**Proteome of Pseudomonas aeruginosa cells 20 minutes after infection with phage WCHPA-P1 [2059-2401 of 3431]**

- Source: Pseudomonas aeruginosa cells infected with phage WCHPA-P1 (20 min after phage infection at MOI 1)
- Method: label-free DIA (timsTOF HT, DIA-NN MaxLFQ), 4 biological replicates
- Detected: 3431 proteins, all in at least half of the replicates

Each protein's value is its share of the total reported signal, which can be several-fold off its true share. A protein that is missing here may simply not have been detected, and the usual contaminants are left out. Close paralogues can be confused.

Symbol	Description	Amount (ppm)
PA0797	Probable transcriptional regulator	38
PA3109	Colicin V production protein	38
PA3723	Probable FMN oxidoreductase	38
PA2877	Probable transcriptional regulator	37
PA2056	Probable transcriptional regulator	37
PA1940	Catalase core domain-containing protein	37
tilS	tRNA(Ile)-lysidine synthase	37
moaB1	Molybdenum cofactor biosynthesis protein B	37
PA5159	Multidrug resistance protein	37
PA4498	Probable metallopeptidase	37
PA0394	Pyridoxal phosphate homeostasis protein	37
pslJ	PslJ	37
ppiC1	Peptidyl-prolyl cis-trans isomerase C	37
rbsK	Ribokinase	37
fliP	Flagellar biosynthetic protein FliP	37
PA2766	Probable transcriptional regulator	37
PA2251	XRE family transcriptional regulator	37
nirD	Siroheme decarboxylase NirD subunit	37
PA5176	Nudix hydrolase domain-containing protein	37
PA4360	Chromosome segregation ATPase	37
rsfS	Ribosomal silencing factor RsfS	37
PA3255	Phosphoserine phosphatase	37
PA4118	Periplasmic protein-like protein	37
cyaB	CyaB	37
PA2915	Metallo-beta-lactamase domain-containing protein	37
PA0769	DUF4845 domain-containing protein	37
PA4831	Probable transcriptional regulator	37
PA2841	Probable enoyl-CoA hydratase/isomerase	37
PA2958	Aminotransferase class V domain-containing protein	37
PA3329	Phthiocerol/phthiodiolone dimycocerosyl transferase	36
PA4396	Probable two-component response regulator	36
PA0787	ATPase AAA-type core domain-containing protein	36
PA1470	Probable short-chain dehydrogenase	36
rpmD	Large ribosomal subunit protein uL30	36
PA5430	Sulphur transport domain-containing protein	36
PA2018	Efflux pump membrane transporter	36
ydiU	Protein nucleotidyltransferase YdiU	36
PA1591	DUF599 family protein	36
PA3963	Probable transporter	36
parR	Two-component response regulator, ParR	36
tse3	Peptidoglycan muramidase Tse3	36
hisF1	Imidazole glycerol phosphate synthase subunit hisF1	36
PA2542	Translocation/assembly module TamB	36
PA3248	N-acetyltransferase domain-containing protein	36
znuC	Zinc import ATP-binding protein ZnuC	35
PA1760	Probable transcriptional regulator	35
PA1334	Probable oxidoreductase	35
mexG	DoxX family protein	35
trxB2	Thioredoxin reductase	35
PA2896	Probable sigma-70 factor, ECF subfamily	35
pilO	Type IV pilus inner membrane component PilO	35
PA3694	Lipoprotein	35
PA5156	Methyltransferase domain-containing protein	35
gbuA	Guanidinobutyrase	35
PA2846	Probable transcriptional regulator	35
PA4380	histidine kinase	35
PA3578	Uncharacterized isomerase PA3578	35
PA5196	Putative ATP-dependent zinc protease domain-containing protein	35
PA0855	DUF2804 domain-containing protein	35
PA2554	Probable short-chain dehydrogenase	35
mcpA	Methyl-accepting chemotaxis protein McpA	35
rlmD	23S rRNA (uracil(1939)-C(5))-methyltransferase RlmD	35
PA5085	Probable transcriptional regulator	35
PA4917	nicotinate-nucleotide adenylyltransferase	35
PA0267	Response regulator	35
pilH	Protein PilH	34
modC	Molybdenum import ATP-binding protein ModC	34
mgtA	Magnesium-transporting ATPase, P-type 1	34
selB	Selenocysteine-specific elongation factor	34
PA3069	Lipoprotein	34
PA5115	Methyltransferase domain-containing protein	34
PA2665	Probable transcriptional regulator	34
287.24866.peg.20		34
PA3765	DUF2239 family protein	34
PA0049	Uncharacterized protein PA0049	34
PA4520	Probable chemotaxis transducer	34
PA3766	Probable aromatic amino acid transporter	34
PA1842	DUF469 domain-containing protein	34
pilW	Type 4 fimbrial biogenesis protein PilW	34
PA0169	diguanylate cyclase	34
PA0163	Probable transcriptional regulator	34
PA4015	MaoC-like domain-containing protein	34
PA4884	Uncharacterized protein	33
PA3845	Probable transcriptional regulator	33
PA4499	Probable transcriptional regulator	33
PA3119	Methyltransferase type 11 domain-containing protein	33
PA5202	Medium/long-chain acyl-CoA thioesterase YigI	33
PA3268	Probable TonB-dependent receptor	33
PA4440	Thioesterase domain-containing protein	33
moaA1	GTP 3',8-cyclase 1	33
PA2043	Pseudouridine synthase RsuA/RluA-like domain-containing protein	33
pprB	Two-component response regulator PprB	33
PA1076	Acetyl-CoA carboxylase alpha subunit	33
bfmS	Signal transduction histidine-protein kinase/phosphatase MprB	33
PA2527	Probable Resistance-Nodulation-Cell Division (RND) efflux transporter	33
zapA	Cell division protein ZapA	33
PA0365	Twin-arginine translocation pathway signal protein	33
PA3079	SSD domain-containing protein	33
PA0536	TPM domain-containing protein	33
mifS	histidine kinase	33
PA3855	Glutathione S-transferase family protein	33
pcaQ	Transcriptional regulator PcaQ	33
PA4832	Probable short-chain dehydrogenase	33
PA3961	Probable ATP-dependent helicase	33
nqrD	Na(+)-translocating NADH-quinone reductase subunit D	33
maiA	Maleylacetoacetate isomerase	33
PA0564	Probable transcriptional regulator	33
xseA	Exodeoxyribonuclease 7 large subunit	33
PA4719	Probable transporter	33
rlmF	Ribosomal RNA large subunit methyltransferase F	32
PA3203	Translation initiation factor 2 (IF-2, GTPase)	32
PA0305	Penicillin acylase family protein	32
PA3891	Quaternary amine transport ATP-binding protein	32
287.24866.peg.21		32
PA4157	Probable transcriptional regulator	32
PA3760	phosphoenolpyruvate--protein phosphotransferase	32
PA0243	Probable transcriptional regulator	32
PA5158	Probable outer membrane protein	32
pntAA	proton-translocating NAD(P)(+) transhydrogenase	32
PA1465	DUF2802 domain-containing protein	32
PA0356	HDOD domain-containing protein	32
narJ	Respiratory nitrate reductase delta chain	32
PA0061	Lipoprotein	32
PA5020	Probable acyl-CoA dehydrogenase	32
PA4328	UspA domain-containing protein	32
PA4622	Probable major facilitator superfamily (MFS) transporter	32
scpA	Segregation and condensation protein A	32
PA4200	Metallo-beta-lactamase domain-containing protein	32
nfuA	Fe/S biogenesis protein NfuA	32
PA3599	Probable transcriptional regulator	32
PA3538	Probable ATP-binding component of ABC transporter	32
PA4523	DUF1631 domain-containing protein	32
PA2901	DUF4398 domain-containing protein	32
PA0309	DUF2059 domain-containing protein	32
PA1196	Probable transcriptional regulator	32
PA3398	Probable transcriptional regulator	32
PA1204	NAD(P)H-dependent FMN reductase PA1204	32
PA1303	Signal peptidase I	32
PA3753	Uncharacterized protein PA3753	32
PA2728	Uncharacterized protein	32
PA2802	Probable transcriptional regulator	31
PA1226	Probable transcriptional regulator	31
PA1413	Probable transcriptional regulator	31
PA3955	Transmembrane protein	31
carS	Sensor protein kinase CarS	31
amtB	Ammonium transporter	31
PA4642	Aminopeptidase	31
exsA	HTH-type transcriptional regulator ExsA	31
lasA	Protease LasA	31
PA2679	Methyltransferase type 11 domain-containing protein	31
PA3304	Membrane fusion protein biotin-lipoyl like domain-containing protein	31
PA0959	HIT domain-containing protein	31
exsC	Transcriptional anti-antiactivator ExsC	31
PA0600	Oxygen sensor histidine kinase NreB	31
PA4286	BPL/LPL catalytic domain-containing protein	31
PA4705	Haem-binding uptake Tiki superfamily ChaN domain-containing protein	31
PA1533	Nucleoid-associated protein PA1533	31
PA1676	Transmembrane protein	31
PA1622	Probable hydrolase	31
PA3689	Probable transcriptional regulator	31
pchP	Phosphorylcholine phosphatase	31
gbcA	Glycine betaine monooxygenase oxygenase subunit	31
PA1811	Probable solute-binding protein	31
PA3888	Probable permease of ABC transporter	31
287.24866.peg.22		31
PA3343	diguanylate cyclase	31
PA2857	Probable ATP-binding component of ABC transporter	31
ureD	Urease accessory protein UreD	31
metE	5-methyltetrahydropteroyltriglutamate--homocysteine methyltransferase	31
desB	Acyl-CoA delta-9-desaturase, DesB	30
PA3197	SMC-Scp complex subunit ScpB	30
rsmI	Ribosomal RNA small subunit methyltransferase I	30
PA5027	UspA domain-containing protein	30
alkT	Rubredoxin-NAD(+) reductase	30
PA3927	Probable transcriptional regulator	30
PA3871	Probable peptidyl-prolyl cis-trans isomerase, PpiC-type	30
PA3170	Amidohydrolase-related domain-containing protein	30
PA3950	Probable ATP-dependent RNA helicase	30
bkdA2	2-oxoisovalerate dehydrogenase subunit beta	30
PA4984	Probable transcriptional regulator	30
PA5466	AEC family transporter	30
PA2028	Probable transcriptional regulator	30
PA1595	Biotin protein ligase C-terminal domain-containing protein	30
PA4368	RING-type E3 ubiquitin transferase	30
PA0815	Probable transcriptional regulator	30
PA2230	Transglycosylase SLT domain-containing protein	30
PA3078	histidine kinase	30
PA3342	DUF2804 domain-containing protein	30
lhpD	Delta(1)-pyrroline-2-carboxylate/Delta(1)-piperideine-2-carboxylate reductase	30
PA5270	Solute-binding protein family 3/N-terminal domain-containing protein	29
PA3072	DUF4381 domain-containing protein	29
lasI	Acyl-homoserine-lactone synthase	29
PA3073	VWFA domain-containing protein	29
PA2603	Probable thiosulfate sulfurtransferase	29
cioB	Cyanide insensitive terminal oxidase	29
PA0915	DUF1456 family protein	29
glpQ	glycerophosphodiester phosphodiesterase	29
PA5150	Probable short-chain dehydrogenase	29
PA3122	Probable transcriptional regulator	29
PA0122	Hemolysin	29
PA1054	Probable NADH dehydrogenase	29
PA4503	Probable permease of ABC transporter	29
queF	NADPH-dependent 7-cyano-7-deazaguanine reductase	29
PA4619	Probable c-type cytochrome	29
PA3672	Probable ATP-binding component of ABC transporter	29
carP	Calcium-regulated beta-propeller protein CarP	29
PA0181	Probable transcriptional regulator	29
phr	Deoxyribodipyrimidine photolyase	29
PA3276	Uncharacterized protein	29
PA1667	Type VI secretion system baseplate subunit TssK	29
xcpZ	Type II secretion system protein M	29
PA4347	Beta-lactamase-related domain-containing protein	29
PA0907	Uncharacterized protein	29
PA3135	Probable transcriptional regulator	28
PA4827	Arylamine N-acetyltransferase	28
PA2127	Phosphoadenosine phosphosulphate reductase domain-containing protein	28
PA3664	ArsC family reductase	28
anvM	Anaerobic and virulence modulator AnvM	28
PA2683	Probable serine/threonine dehydratase, degradative	28
ctpL	Methyl-accepting chemotaxis protein CtpL	28
nmoR	HTH-type transcriptional regulator NmoR	28
PA4373	DUF1513 domain-containing protein	28
fruK	Phosphofructokinase	28
eda	2-dehydro-3-deoxy-phosphogluconate aldolase	28
PA3677	Probable Resistance-Nodulation-Cell Division (RND) efflux membrane fusion protein	28
PA2352	Probable glycerophosphoryl diester phosphodiesterase	28
PA5346	HDOD domain-containing protein	28
PA4734	ER-bound oxygenase mpaB/mpaB'/Rubber oxygenase catalytic domain-containing protein	28
PA5148	Probable Fe(2+)-trafficking protein	28
secG	Protein-export membrane protein SecG	28
PA5477	DUF2914 domain-containing protein	28
PA3711	Probable transcriptional regulator	28
PA4643	Secreted protein	28
pcm	Protein-L-isoaspartate O-methyltransferase	28
PA4079	Probable dehydrogenase	28
mntH1	Divalent metal cation transporter MntH 1	28
287.24866.peg.75		28
pgsA	CDP-diacylglycerol--glycerol-3-phosphate 3-phosphatidyltransferase	28
PA2447	Probable transcriptional regulator	28
PA0841	DegV domain-containing protein	28
PA1184	Probable transcriptional regulator	28
gbt	Glycine betaine transmethylase	28
PA5446	DUF1127 domain-containing protein	28
PA3825	cyclic-guanylate-specific phosphodiesterase	28
PA1036	Uncharacterized protein	28
PA3757	Probable transcriptional regulator	28
priA	Primosomal protein N'	28
PA3423	Probable transcriptional regulator	28
PA5017	EAL domain-containing protein	28
PA1489	FAD/NAD(P)-binding oxidoreductase	28
PA0602	Probable binding protein component of ABC transporter	28
hpd	4-hydroxyphenylpyruvate dioxygenase	28
PA2484	Uncharacterized protein	27
PA2955	DUF4823 domain-containing protein	27
PA3886	TIGR01459 family HAD-type hydrolase	27
hmgA	Homogentisate 1,2-dioxygenase	27
PA2032	Probable transcriptional regulator	27
atuF	Geranyl-CoA carboxylase, alpha-subunit (Biotin-containing)	27
pdxY	Pyridoxal kinase PdxY	27
PA1128	Probable transcriptional regulator	27
PA1814	Methyltransferase type 11 domain-containing protein	27
wzm	Transport permease protein	27
PA0115	N-acetyltransferase domain-containing protein	27
rimM	Ribosome maturation factor RimM	27
PA1666	Type VI secretion system lipoprotein TssJ	27
PA2577	Probable transcriptional regulator	27
PA3302	MaoC-like domain-containing protein	27
PA2010	Probable transcriptional regulator	27
PA5396	Membrane dipeptidase	27
PA1864	Probable transcriptional regulator	27
PA2729	Uncharacterized protein	27
PA1307	Glutamine amidotransferase type-2 domain-containing protein	27
rrmA	rRNA methyltransferase	27
PA2824	histidine kinase	27
icp	Inhibitor of cysteine peptidase	27
PA0177	Probable purine-binding chemotaxis protein	27
ubiK	Ubiquinone biosynthesis accessory factor UbiK	27
queG	Epoxyqueuosine reductase	27
PA0561	Uncharacterized protein	27
PA0172	HAMP domain-containing protein	27
PA1206	DUF1857 family protein	27
PA4021	Probable transcriptional regulator	27
PA3433	Probable transcriptional regulator	27
PA1123	PA1123-like domain-containing protein	27
holB	DNA polymerase III subunit delta'	27
PA3852	GST N-terminal domain-containing protein	27
dgcA	DgcA, Dimethylglycine catabolism	27
PA1604	Uncharacterized protein	26
PA5474	Probable metalloprotease	26
pdxA	4-hydroxythreonine-4-phosphate dehydrogenase	26
PA4929	GGDEF domain-containing protein	26
ubiJ	Ubiquinone biosynthesis accessory factor UbiJ	26
PA2408	Probable ATP-binding component of ABC transporter	26
PA4679	Protein TonB	26
fklB	Peptidyl-prolyl cis-trans isomerase	26
aroP1	Aromatic amino acid transport protein AroP	26
PA4989	Probable transcriptional regulator	26
PA4987	Probable transcriptional regulator	26
PA3230	N-acetyltransferase	26
PA1115	Sulfatase N-terminal domain-containing protein	26
dht	D-hydantoinase/dihydropyrimidinase	26
PA2677	Probable type II secretion protein	26
PA0979	Transposase	26
PA3055	XRE family transcriptional regulator	26
PA2555	Probable AMP-binding enzyme	26
hscB	Co-chaperone protein HscB homolog	26
PA1328	Probable transcriptional regulator	26
PA3564	Uncharacterized protein	26
PA5139	Solute-binding protein family 3/N-terminal domain-containing protein	26
gluQ	Glutamyl-Q tRNA(Asp) synthetase	26
kdpD	histidine kinase	26
PA1182	Probable transcriptional regulator	26
PA2631	Probable acetyl transferase	26
PA1669	Type VI secretion system membrane subunit TssM	26
PA4536	MOSC domain-containing protein	26
PA0626	Phage tail protein	26
PA4993	Metal ABC transporter ATPase	26
PA3630	Probable transcriptional regulator	26
pscJ	Lipoprotein	26
aprD	Alkaline protease secretion ATP-binding protein AprD	26
PA4788	MaoC-like domain-containing protein	26
gloB	Hydroxyacylglutathione hydrolase	26
msrP	Protein-methionine-sulfoxide reductase catalytic subunit MsrP	26
PA2450	Secreted protein	26
msrA	Peptide methionine sulfoxide reductase MsrA	25
PA1408	Uncharacterized protein	25
PA4965	TIGR02281 family clan AA aspartic protease	25
PA2404	Thiamine pyrophosphate-binding protein	25
gltR	Transcriptional regulatory protein GltR	25
PA1961	Probable transcriptional regulator	25
PA4914	Probable transcriptional regulator	25
PA4677	Dipeptidase	25
surE	5'-nucleotidase SurE	25
dusB	tRNA-dihydrouridine synthase B	25
PA2280	NADPH-dependent FMN reductase-like domain-containing protein	25
PA3670	Uncharacterized protein	25
PA0097	DUF2169 domain-containing protein	25
PA2848	Probable transcriptional regulator	25
PA2121	Probable transcriptional regulator	25
PA5283	Probable transcriptional regulator	25
PA3889	Glycine-betaine-binding protein	25
PA5244	VTT domain-containing protein	25
PA0056	Probable transcriptional regulator	25